ABC transporter related protein (ZMO0111) in Zymomonas mobilis

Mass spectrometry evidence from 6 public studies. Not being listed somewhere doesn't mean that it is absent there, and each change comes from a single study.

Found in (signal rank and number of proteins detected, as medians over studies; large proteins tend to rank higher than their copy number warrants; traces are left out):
  cultured cells; rank 520 of 1500 (6 studies, 410 to 760)

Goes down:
  cellobiose-adapted growth vs glucose growth, in cell pellets of Zymomonas mobilis ZM4 expressing Caulobacter crescentus glycosyl hydrolase GH3: 1.5× (n=3)
  6 h vs first sample during ammonium-limited shift to N2 fixation, in anaerobic minimal-medium cultures of Zymomonas mobilis ZM4 grown on glucose: 1.5× (n=3)